**Protein abundance in flash-frozen cells of a multidrug-resistant Klebsiella pneumoniae clinical isolate grown in LB [1-273 of 1366]**

A multidrug-resistant clinical isolate of Klebsiella pneumoniae was grown in LB broth to late exponential or early stationary phase. The pellet was flash frozen in liquid nitrogen, bead-beaten and extracted in a urea, thiourea and detergent buffer, then analysed by label-free shotgun proteomics. Spectra were matched against the reference proteome of a different K. pneumoniae strain (HS11286), which is mostly computationally annotated, so many proteins carry locus tags rather than gene names.

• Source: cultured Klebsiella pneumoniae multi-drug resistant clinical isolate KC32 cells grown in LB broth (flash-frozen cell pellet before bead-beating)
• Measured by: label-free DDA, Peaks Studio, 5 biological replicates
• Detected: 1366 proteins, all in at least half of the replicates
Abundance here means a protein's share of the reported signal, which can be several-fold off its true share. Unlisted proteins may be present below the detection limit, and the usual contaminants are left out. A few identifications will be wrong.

Elongation factor Tu (tuf) [A0A0H3GLP8]: 6.4%; 30S ribosomal protein S1 (KPHS_18180) [A0A0H3GQZ9]: 4.8%; Fructose-bisphosphate aldolase (KPHS_44200) [A0A0H3GV85]: 2.2%; Small ribosomal subunit protein uS2 (rpsB) [A0A0H3GS30]: 1.7%; Elongation factor G (fusA) [A0A0H3GWM9]: 1.4%; Elongation factor Ts (tsf) [A0A0H3GIJ5]: 1.4%; Small ribosomal subunit protein bS6 (rpsF) [A0A0H3GQP2]: 1.3%; Pyruvate dehydrogenase E1 component (KPHS_08380) [A0A0H3GMN6]: 1.2%; DNA-directed RNA polymerase subunit alpha (rpoA) [A0A0H3GYA3]: 1.2%; Glyceraldehyde-3-phosphate dehydrogenase (KPHS_20800) [A0A0H3GN34]: 1.2%; Aldehyde-alcohol dehydrogenase (KPHS_31950) [A0A0H3GRD3]: 1.1%; Inorganic pyrophosphatase (ppa) [A0A0H3GLK2]: 1.1%; Chaperone protein DnaK (dnaK) [A0A0H3GN02]: 1.1%; Dihydrolipoyl dehydrogenase (KPHS_08400) [A0A0H3GJD9]: 1%; 2-oxoglutarate dehydrogenase E1 component (KPHS_15690) [A0A0H3GQ15]: 0.99%; ATP synthase subunit beta (atpD) [A0A0H3GVB4]: 0.99%.
Formate acetyltransferase (KPHS_18110) [A0A0H3GUZ7]: 0.95%; Enolase (eno) [A0A0H3GUG9]: 0.93%; DNA-directed RNA polymerase subunit beta (rpoB) [A0A0H3GPZ9]: 0.92%; Acetate kinase (ackA) [A0A0H3GVR4]: 0.92%; Small ribosomal subunit protein uS17 (rpsQ) [A0A0H3GYB3]: 0.91%; Sigma-54 modulation protein (KPHS_39890) [A0A0H3GWB1]: 0.87%; Alpha-1,4 glucan phosphorylase (KPHS_49390) [A0A0H3GYH4]: 0.86%; Large ribosomal subunit protein uL13 (rplM) [A0A0H3GW96]: 0.83%; Large ribosomal subunit protein bL12 (rplL) [A0A0H3GH99]: 0.82%; Transketolase (KPHS_44230) [A0A0H3GY70]: 0.81%; Translation initiation factor IF-2 (infB) [A0A0H3GY08]: 0.76%; Glucose-6-phosphate isomerase (pgi) [A0A0H3GGT9]: 0.76%; Acetyltransferase component of pyruvate dehydrogenase complex (KPHS_08390) [A0A0H3GNC0]: 0.7%; Maltodextrin-binding protein (KPHS_02580) [A0A0H3GKX2]: 0.69%; Small ribosomal subunit protein uS15 (rpsO) [A0A0H3H3H3]: 0.66%; DNA-directed RNA polymerase subunit beta' (rpoC) [A0A0H3GGP0]: 0.66%.
Outer membrane protein A (ompA) [A0A0H3GMF7]: 0.58%; lysine decarboxylase (KPHS_13090) [A0A0H3GPD9]: 0.58%; Chaperone protein HtpG (htpG) [A0A0H3GSX3]: 0.57%; Isocitrate dehydrogenase (KPHS_20210) [A0A0H3GVN3]: 0.56%; Phosphoglycerate kinase (pgk) [A0A0H3H2Q3]: 0.54%; Large ribosomal subunit protein uL10 (rplJ) [A0A0H3GLQ2]: 0.53%; 2,3-bisphosphoglycerate-dependent phosphoglycerate mutase (gpmA) [A0A0H3GU79]: 0.51%; Large ribosomal subunit protein uL6 (rplF) [A0A0H3GZ96]: 0.5%; Phosphocarrier protein HPr (KPHS_38300) [A0A0H3GTB7]: 0.49%; Glutamine synthetase (KPHS_00270) [A0A0H3GG67]: 0.48%; Small ribosomal subunit protein uS5 (rpsE) [A0A0H3H3V5]: 0.45%; Cytosol non-specific dipeptidase (KPHS_09750) [A0A0H3GJV8]: 0.43%; Large ribosomal subunit protein uL5 (rplE) [A0A0H3H3W1]: 0.42%; Large ribosomal subunit protein uL1 (rplA) [A0A0H3GKI9]: 0.42%; Autonomous glycyl radical cofactor (grcA) [A0A0H3GW99]: 0.41%; Serine--tRNA ligase (serS) [A0A0H3GQM5]: 0.41%.
GMP synthase [glutamine-hydrolyzing] (guaA) [A0A0H3GRL9]: 0.4%; Chaperonin GroEL (groEL) [A0A0H3GHX9]: 0.4%; nitrate reductase (quinone) (KPHS_32090) [A0A0H3GUA4]: 0.39%; Small ribosomal subunit protein uS8 (rpsH) [A0A0H3GYB0]: 0.39%; Superoxide dismutase (KPHS_29760) [A0A0H3GYY6]: 0.38%; Cell division protein ZapB (zapB) [A0A0H3GXG4]: 0.37%; Large ribosomal subunit protein uL24 (rplX) [A0A0H3GU18]: 0.37%; Superoxide dismutase (KPHS_00690) [A0A0H3GLE8]: 0.36%; Threonine--tRNA ligase (thrS) [A0A0H3GPK3]: 0.36%; Large ribosomal subunit protein bL25 (rplY) [A0A0H3GVK0]: 0.36%; Alanine--tRNA ligase (alaS) [A0A0H3GUA1]: 0.36%; Glutamine--fructose-6-phosphate aminotransferase [isomerizing] (glmS) [A0A0H3H4X5]: 0.36%; Large ribosomal subunit assembly factor BipA (bipA) [A0A0H3GLB7]: 0.35%; Proline--tRNA ligase (proS) [A0A0H3GS78]: 0.35%; ATP-dependent 6-phosphofructokinase (pfkA) [A0A0H3GGY4]: 0.35%; Phosphate acetyltransferase (KPHS_37550) [A0A0H3GT36]: 0.34%.
Glutamate--tRNA ligase (gltX) [A0A0H3GTA8]: 0.34%; Alkyl hydroperoxide reductase protein C22 (KPHS_10930) [A0A0H3GNF5]: 0.34%; Succinate dehydrogenase flavoprotein subunit (KPHS_15660) [A0A0H3GU54]: 0.33%; Phosphoenolpyruvate-protein phosphotransferase (KPHS_38310) [A0A0H3H186]: 0.33%; Small ribosomal subunit protein uS10 (rpsJ) [A0A0H3GWM4]: 0.33%; Alkyl hydroperoxide reductase C (KPHS_14880) [A0A0H3GQ04]: 0.32%; Trigger factor (tig) [A0A0H3GP17]: 0.31%; Polyribonucleotide nucleotidyltransferase (pnp) [A0A0H3GY04]: 0.3%; Flavodoxin (KPHS_15390) [A0A0H3GPY8]: 0.3%; Phosphoglucomutase (KPHS_15440) [A0A0H3GPZ1]: 0.3%; Isoleucine--tRNA ligase (ileS) [A0A0H3GRH0]: 0.3%; Pyruvate kinase (KPHS_33900) [A0A0H3GRZ9]: 0.3%; Phosphopentomutase (deoB) [A0A0H3GHY4]: 0.29%; Lysine--tRNA ligase (lysS) [A0A0H3GT88]: 0.29%; Large ribosomal subunit protein bL9 (rplI) [A0A0H3GLI4]: 0.28%; S-adenosylmethionine synthase (metK) [A0A0H3GXI4]: 0.28%.
UTP--glucose-1-phosphate uridylyltransferase (KPHS_31990) [A0A0H3GU98]: 0.28%; UDP-N-acetylmuramoyl-L-alanyl-D-glutamate--2,6-diaminopimelate ligase (murE) [A0A0H3GJ91]: 0.28%; Large ribosomal subunit protein uL22 (rplV) [A0A0H3GZA8]: 0.27%; 2,3-bisphosphoglycerate-independent phosphoglycerate mutase (gpmI) [A0A0H3H4H0]: 0.27%; Purine nucleoside phosphorylase DeoD-type (deoD) [A0A0H3GM89]: 0.27%; 6-phosphogluconate dehydrogenase, decarboxylating (KPHS_35590) [A0A0H3GV88]: 0.27%; Peptidyl-prolyl cis-trans isomerase (KPHS_12300) [A0A0H3GKN4]: 0.26%; Glutamine--tRNA ligase (glnS) [A0A0H3GPY5]: 0.26%; ATP synthase subunit alpha (atpA) [A0A0H3GZ37]: 0.26%; Aerobic respiration control protein ArcA (KPHS_07090) [A0A0H3GMY8]: 0.25%; Cold shock-like protein cspE (KPHS_14950) [A0A0H3GLC5]: 0.25%; ATP-dependent Clp protease proteolytic subunit (clpP) [A0A0H3GKH6]: 0.25%; Large ribosomal subunit protein bL19 (rplS) [A0A0H3GWE5]: 0.25%; Bifunctional polymyxin resistance protein ArnA (arnA) [A0A0H3GX03]: 0.24%; UPF0438 protein YifE (KPHS_01110) [A0A0H3GPR8]: 0.24%; 3-oxoacyl-[acyl-carrier-protein] synthase 2 (KPHS_19720) [A0A0H3GLG4]: 0.24%.
Diaminobutyrate--2-oxoglutarate aminotransferase (KPHS_27560) [A0A0H3GXZ5]: 0.24%; DNA gyrase subunit B (gyrB) [A0A0H3GXR6]: 0.24%; DNA protection during starvation protein (dps) [A0A0H3GQL3]: 0.24%; Biotin carboxylase (KPHS_47970) [A0A0H3GTW5]: 0.23%; Large ribosomal subunit protein bL32 (rpmF) [A0A0H3GVH6]: 0.23%; Transaldolase (tal) [A0A0H3GMB4]: 0.23%; ATP synthase gamma chain (atpG) [A0A0H3H0J6]: 0.23%; Small ribosomal subunit protein uS7 (rpsG) [A0A0H3H3X4]: 0.22%; Aconitate hydratase B (KPHS_08450) [A0A0H3GJE4]: 0.22%; Small ribosomal subunit protein uS19 (rpsS) [A0A0H3GYB7]: 0.22%; ATP-dependent protease ATPase subunit HslU (hslU) [A0A0H3GK74]: 0.22%; Energy-dependent translational throttle protein EttA (ettA) [A0A0H3GMX9]: 0.22%; Protein translocase subunit SecA (secA) [A0A0H3GJB0]: 0.22%; Inositol-5-monophosphate dehydrogenase (KPHS_39080) [A0A0H3GWM6]: 0.21%; Transcription termination factor Rho (rho) [A0A0H3GH32]: 0.21%; CTP synthase (pyrG) [A0A0H3H225]: 0.21%.
Nucleoside diphosphate kinase (ndk) [A0A0H3GTL0]: 0.21%; Uracil phosphoribosyltransferase (upp) [A0A0H3GW17]: 0.21%; OmpK36 porin (KPHS_37010) [A0A0H3H0Y2]: 0.2%; Ribonuclease E (rne) [A0A0H3GLF7]: 0.2%; Serine hydroxymethyltransferase (glyA) [A0A0H3GRS5]: 0.2%; Alpha,alpha-phosphotrehalase (KPHS_04980) [A0A0H3GLQ0]: 0.2%; Transcription termination/antitermination protein NusA (nusA) [A0A0H3GW50]: 0.2%; S-ribosylhomocysteine lyase (KPHS_40930) [A0A0H3GX56]: 0.19%; Succinate--CoA ligase (sucD) [A0A0H3GK43]: 0.19%; Cell shape-determining protein MreB (mreB) [A0A0H3GWB3]: 0.19%; Catabolite activator protein (KPHS_48940) [A0A0H3GYD6]: 0.19%; Maltose/maltodextrin transporter ATP-binding protein (KPHS_02590) [A0A0H3GLW0]: 0.19%; Chaperone protein ClpB (clpB) [A0A0H3GTV3]: 0.19%; Valine--tRNA ligase (valS) [A0A0H3GQW8]: 0.18%; Triosephosphate isomerase (tpiA) [A0A0H3H4K9]: 0.18%; Ubiquinol oxidase subunit 2 (KPHS_11340) [A0A0H3GP15]: 0.18%.
Dihydrolipoyllysine-residue succinyltransferase component of 2-oxoglutarate dehydrogenase complex (KPHS_15700) [A0A0H3GLJ0]: 0.18%; 3-hydroxyacyl-[acyl-carrier-protein] dehydratase FabZ (fabZ) [A0A0H3GIK1]: 0.18%; Transcription termination/antitermination protein NusG (nusG) [A0A0H3GPZ5]: 0.18%; Succinate--CoA ligase (sucC) [A0A0H3GU59]: 0.18%; Small ribosomal subunit protein uS11 (KPHS_48460) [A0A0H3H3V1]: 0.17%; DNA-directed RNA polymerase subunit omega (rpoZ) [A0A0H3H073]: 0.17%; Cysteine--tRNA ligase (cysS) [A0A0H3GT08]: 0.17%; Pyruvate kinase (KPHS_31180) [A0A0H3GUU1]: 0.17%; Stringent starvation protein A (KPHS_47680) [A0A0H3GZ22]: 0.17%; Glycine dehydrogenase (decarboxylating) (gcvP) [A0A0H3GXC7]: 0.16%; Ribonucleoside-diphosphate reductase 1 subunit beta (KPHS_37090) [A0A0H3GVM6]: 0.16%; Glycine--tRNA ligase beta subunit (glyS) [A0A0H3H4E2]: 0.16%; Aminoglycoside N(3)-acetyltransferase (KPHS_p300760) [A0A0H3H1V9]: 0.16%; Aspartate--tRNA ligase (aspS) [A0A0H3H058]: 0.16%; Tyrosine--tRNA ligase (tyrS) [A0A0H3GTN6]: 0.16%; UspA domain-containing protein (KPHS_14900) [A0A0H3GLC0]: 0.16%.
NADH-quinone oxidoreductase subunit C/D (nuoC) [A0A0H3GWB2]: 0.16%; Dyp-type peroxidase (KPHS_38440) [A0A0H3GVY2]: 0.16%; nitrate reductase (quinone) (KPHS_32080) [A0A0H3GV03]: 0.15%; Universal stress protein (KPHS_50150) [A0A0H3GX13]: 0.15%; Nucleoside-specific channel-forming protein Tsx (KPHS_11030) [A0A0H3GNG3]: 0.15%; NADH-quinone oxidoreductase (KPHS_37400) [A0A0H3GT22]: 0.15%; DNA-binding transcriptional activator OsmE (KPHS_21270) [A0A0H3GLT9]: 0.15%; Adenylate kinase (adk) [A0A0H3GJA6]: 0.14%; UDP-4-amino-4-deoxy-L-arabinose--oxoglutarate aminotransferase (arnB) [A0A0H3GUE5]: 0.14%; Nitrite reductase large subunit (KPHS_49040) [A0A0H3GYE4]: 0.14%; Small ribosomal subunit protein bS16 (rpsP) [A0A0H3GS04]: 0.14%; ATP synthase subunit b (atpF) [A0A0H3H4Y3]: 0.14%; Phenylalanine--tRNA ligase alpha subunit (pheS) [A0A0H3GU78]: 0.13%; Cell division protein FtsZ (ftsZ) [A0A0H3GRR0]: 0.13%; Biosynthetic arginine decarboxylase (speA) [A0A0H3GT44]: 0.13%; Ribonucleoside-diphosphate reductase (KPHS_37080) [A0A0H3GW79]: 0.13%.
Fructose-1,6-bisphosphatase class 1 (fbp) [A0A0H3GMG0]: 0.13%; UDP-glucose 6-dehydrogenase (KPHS_35540) [A0A0H3GV84]: 0.13%; Beta-lactamase (KPHS_p100340) [A0A0H3GXZ2]: 0.13%; alcohol dehydrogenase (KPHS_28230) [A0A0H3GTY9]: 0.13%; Glucans biosynthesis protein G (mdoG) [A0A0H3GR37]: 0.12%; 3-oxoacyl-[acyl-carrier-protein] synthase 1 (KPHS_37820) [A0A0H3GR90]: 0.12%; Oxidative stress defense protein (KPHS_44160) [A0A0H3H2P7]: 0.12%; Lon protease (lon) [A0A0H3GJ60]: 0.12%; PTS system glucose-specific EIIA component (KPHS_38320) [A0A0H3GRD8]: 0.12%; Large ribosomal subunit protein uL29 (rpmC) [A0A0H3GWL2]: 0.12%; Orotate phosphoribosyltransferase (pyrE) [A0A0H3GXD7]: 0.12%; Ferric uptake regulation protein (fur) [A0A0H3GQ83]: 0.12%; Soluble pyridine nucleotide transhydrogenase (sthA) [A0A0H3GLH6]: 0.12%; Bifunctional protein GlmU (glmU) [A0A0H3GVB1]: 0.12%; RNA polymerase sigma factor RpoD (rpoD) [A0A0H3H395]: 0.12%; ATP-dependent Clp protease ATP-binding subunit ClpX (clpX) [A0A0H3GSR4]: 0.11%.
Potassium binding protein Kbp (KPHS_26690) [A0A0H3GSY1]: 0.11%; Z-ring associated protein G (KPHS_47720) [A0A0H3GTU9]: 0.11%; Leucine--tRNA ligase (leuS) [A0A0H3GQ31]: 0.11%; UDP-N-acetylmuramate--L-alanyl-gamma-D-glutamyl-meso-2,6-diaminoheptandioate ligase (mpl) [A0A0H3GI91]: 0.11%; RNA-binding protein YhbY (KPHS_47290) [A0A0H3GY16]: 0.11%; Xanthine-guanine phosphoribosyltransferase (gpt) [A0A0H3GSB1]: 0.11%; Arginine--tRNA ligase (argS) [A0A0H3GUV6]: 0.11%; 2-dehydro-3-deoxyphosphooctonate aldolase (kdsA) [A0A0H3GUB6]: 0.11%; Large ribosomal subunit protein uL4 (rplD) [A0A0H3GU26]: 0.11%; DNA gyrase subunit A (gyrA) [A0A0H3H0Y6]: 0.11%; Phenylalanine--tRNA ligase beta subunit (pheT) [A0A0H3GUX6]: 0.1%; Citrate synthase (KPHS_15630) [A0A0H3GQA5]: 0.1%; Enoyl-[acyl-carrier-protein] reductase (KPHS_21940) [A0A0H3GRQ4]: 0.1%; Small ribosomal subunit protein uS4 (rpsD) [A0A0H3GWI6]: 0.1%; ATP-dependent RNA helicase RhlB (rhlB) [A0A0H3GKC0]: 0.1%; Large ribosomal subunit protein uL18 (rplR) [A0A0H3GU14]: 0.1%.
Inosine-5'-monophosphate dehydrogenase (KPHS_39090) [A0A0H3GW25]: 0.1%; Xaa-Pro dipeptidase (pepQ) [A0A0H3GGM3]: 0.1%; Maltose-6'-phosphate glucosidase (KPHS_52580) [A0A0H3H0F3]: 0.1%; Putative glucose-6-phosphate 1-epimerase (KPHS_20790) [A0A0H3GRG2]: 0.1%; Septum site-determining protein MinD (KPHS_33320) [A0A0H3GPZ8]: 0.1%; tRNA sulfurtransferase (thiI) [A0A0H3GKE9]: 0.099%; Aminopeptidase N (KPHS_18480) [A0A0H3GR26]: 0.098%; Methionine--tRNA ligase (metG) [A0A0H3GVZ1]: 0.096%; RNA polymerase-binding transcription factor DksA (dksA) [A0A0H3GIE5]: 0.094%; Outer membrane lipoprotein (KPHS_29580) [A0A0H3GUH2]: 0.094%; Phosphoglucosamine mutase (glmM) [A0A0H3GW58]: 0.092%; Phosphoribosylformylglycinamidine synthase (purL) [A0A0H3GWU2]: 0.092%; Mannose-6-phosphate isomerase (KPHS_24190) [A0A0H3GS87]: 0.092%; DNA-binding protein Fis (fis) [A0A0H3GTW9]: 0.091%; Glucokinase (glk) [A0A0H3GT96]: 0.09%; Argininosuccinate synthase (argG) [A0A0H3GY11]: 0.09%.
Inner membrane lipoprotein DcrB (dcrB) [A0A0H3GUE1]: 0.089%; Small ribosomal subunit protein uS13 (rpsM) [A0A0H3GU10]: 0.088%; glycerophosphodiester phosphodiesterase (KPHS_37110) [A0A0H3H0Y9]: 0.088%; Aminotransferase (KPHS_18360) [A0A0H3GV21]: 0.087%; Translation initiation factor IF-1 (infA) [A0A0H3GQL9]: 0.086%; Acetyl-coenzyme A carboxylase carboxyl transferase subunit alpha (accA) [A0A0H3GIK3]: 0.084%; Methionine aminopeptidase (map) [A0A0H3GJN3]: 0.084%; Response regulator in two-component regulatory system with PhoQ (KPHS_20130) [A0A0H3GRL4]: 0.083%; Negative modulator of initiation of replication (seqA) [A0A0H3GQ88]: 0.083%; LPS-assembly protein LptD (lptD) [A0A0H3GMF8]: 0.082%; Aminomethyltransferase (gcvT) [A0A0H3H2N5]: 0.08%; NADH-quinone oxidoreductase subunit E (KPHS_37420) [A0A0H3GR55]: 0.08%; Thioredoxin (KPHS_01290) [A0A0H3GLK1]: 0.08%; Major cold shock protein (KPHS_50780) [A0A0H3GZZ5]: 0.08%; Large-conductance mechanosensitive channel (mscL) [A0A0H3GWI1]: 0.078%; Outer membrane protein assembly factor BamA (bamA) [A0A0H3GNJ8]: 0.078%.
Ribosomal silencing factor RsfS (rsfS) [A0A0H3GQ21]: 0.078%; DL-methionine transporter ATP-binding subunit (KPHS_09460) [A0A0H3GS83]: 0.076%; Glutathione reductase (KPHS_50210) [A0A0H3H498]: 0.076%; Oxidoreductase, NAD(P)-linked (KPHS_29670) [A0A0H3GP70]: 0.076%; DNA-binding protein HU-alpha (KPHS_02190) [A0A0H3GLR9]: 0.076%; Chaperone SurA (surA) [A0A0H3GI34]: 0.075%; NADP-dependent 3-hydroxy acid dehydrogenase YdfG (KPHS_25020) [A0A0H3GMZ9]: 0.075%; Glycerol kinase (glpK) [A0A0H3GUW1]: 0.075%; tRNA-2-methylthio-N(6)-dimethylallyladenosine synthase (miaB) [A0A0H3GTZ6]: 0.074%; Phosphoenolpyruvate carboxykinase (ATP) (pckA) [A0A0H3GWS6]: 0.073%; Formyltetrahydrofolate deformylase (purU) [A0A0H3GUZ9]: 0.072%; 6-phosphogluconolactonase (pgl) [A0A0H3GLN8]: 0.072%; Ferritin (KPHS_34260) [A0A0H3H084]: 0.071%; Elongation factor 4 (lepA) [A0A0H3H1L4]: 0.07%; S1 motif domain-containing protein (KPHS_49290) [A0A0H3GYF8]: 0.07%; Cell division protein DamX (damX) [A0A0H3H403]: 0.069%.
Phosphoenolpyruvate synthase (KPHS_31520) [A0A0H3GPJ4]: 0.068%; Glutaredoxin (KPHS_51140) [A0A0H3GYR4]: 0.067%; ATP-dependent Clp protease ATP-binding subunit ClpA (KPHS_17930) [A0A0H3GQX4]: 0.067%; DNA topoisomerase 1 (topA) [A0A0H3GND2]: 0.067%; Malonyl CoA-acyl carrier protein transacylase (KPHS_19690) [A0A0H3GR66]: 0.066%; Adenylosuccinate synthetase (purA) [A0A0H3GLD4]: 0.066%; Guanylate kinase (gmk) [A0A0H3GUV0]: 0.066%; DUF883 domain-containing protein (KPHS_46590) [A0A0H3GXX3]: 0.066%; Ribosomal protein uS12 methylthiotransferase RimO (rimO) [A0A0H3GLY2]: 0.066%; Transcriptional regulator SlyA (KPHS_29610) [A0A0H3GYX5]: 0.065%; Ribulose-phosphate 3-epimerase (rpe) [A0A0H3GYE8]: 0.065%; DNA-binding protein (KPHS_31980) [A0A0H3GUZ5]: 0.065%; Argininosuccinate lyase (argH) [A0A0H3GGE5]: 0.065%; Lipoyl synthase (lipA) [A0A0H3GPV9]: 0.065%; Maltohexaose-producing amylase (KPHS_50940) [A0A0H3GYQ4]: 0.065%; UDP-N-acetylglucosamine 1-carboxyvinyltransferase (murA) [A0A0H3GYZ6]: 0.064%.
Oxygen-insensitive NAD(P)H nitroreductase (KPHS_13850) [A0A0H3GL02]: 0.063%; Multiphosphoryl transfer protein (KPHS_36650) [A0A0H3GSU9]: 0.063%; serine-type D-Ala-D-Ala carboxypeptidase (KPHS_15030) [A0A0H3GQ17]: 0.062%; Phosphoheptose isomerase (gmhA) [A0A0H3GIQ6]: 0.062%; Cytochrome bo(3) ubiquinol oxidase subunit 1 (KPHS_11330) [A0A0H3GNJ6]: 0.062%; 6,7-dimethyl-8-ribityllumazine synthase (ribH) [A0A0H3GJ29]: 0.062%; DNA polymerase I (polA) [A0A0H3GPI6]: 0.061%; Respiratory NADH dehydrogenase (KPHS_19850) [A0A0H3GMU6]: 0.061%; Cysteine desulfurase IscS (iscS) [A0A0H3GWQ1]: 0.061%; Exoribonuclease 2 (rnb) [A0A0H3GW65]: 0.061%; tRNA-specific 2-thiouridylase MnmA (mnmA) [A0A0H3GRM1]: 0.06%; GTP cyclohydrolase 1 (folE) [A0A0H3GVG9]: 0.06%; 2,3,4,5-tetrahydropyridine-2,6-dicarboxylate N-succinyltransferase (dapD) [A0A0H3GMV1]: 0.06%; Chromosome partition protein MukB (mukB) [A0A0H3GL30]: 0.059%; NADH-quinone oxidoreductase subunit I (nuoI) [A0A0H3GWA7]: 0.059%; Purine nucleoside phosphoramidase (KPHS_19790) [A0A0H3GR76]: 0.059%.
NADH-quinone oxidoreductase subunit B (nuoB) [A0A0H3GVQ5]: 0.059%.

Elongation factor Tu, ribosomal protein S1 and fructose-bisphosphate aldolase lead the list, followed by other translation factors, ribosomal proteins and central carbon metabolism enzymes. Formate acetyltransferase, aldehyde-alcohol dehydrogenase and the sigma-54 modulation protein, a ribosome hibernation factor, point to fermentative growth and entry into stationary phase. Proteins specific to this isolate but missing from the reference strain would not be detected by this search.